== Mitochondrial ribosomal protein l7-like protein (CTHT_0062090), Chaetomium thermophilum ==

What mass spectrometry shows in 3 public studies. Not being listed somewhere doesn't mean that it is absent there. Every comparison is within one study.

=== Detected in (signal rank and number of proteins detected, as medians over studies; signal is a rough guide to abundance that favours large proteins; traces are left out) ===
• cultured cells | rank 1100 of 5000 (1 study)
• mycelium | rank 2000 of 3700 (1 study)

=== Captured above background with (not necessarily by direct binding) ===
• SND3-TwinStrep/CCDC47-FLAG pull-down vs wild-type control pull-down, both in the ribosome-pellet fraction, in ribosome-pellet fraction of anti-FLAG pull-downs from Chaetomium thermophilum membranes: 2.6x (n=4)